SPAC11D3.15 – Uncharacterized protein C11D3.15, Schizosaccharomyces pombe

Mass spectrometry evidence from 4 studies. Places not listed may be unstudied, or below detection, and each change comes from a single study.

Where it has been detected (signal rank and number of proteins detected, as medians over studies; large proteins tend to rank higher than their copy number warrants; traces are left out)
  cultured cells  no. 560 of 2400 (3 studies, 19 to 1100)

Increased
  phosphate-free medium for 4 h vs before starvation [Schizosaccharomyces pombe whole-cell lysates]: 1.9-fold
  phosphate-free medium for 8 h vs before starvation [Schizosaccharomyces pombe whole-cell lysates]: 2-fold
  phosphate-free medium for 12 h vs before starvation [Schizosaccharomyces pombe whole-cell lysates]: 1.9-fold
  phosphate-free medium for 24 h vs before starvation [Schizosaccharomyces pombe whole-cell lysates]: 1.8-fold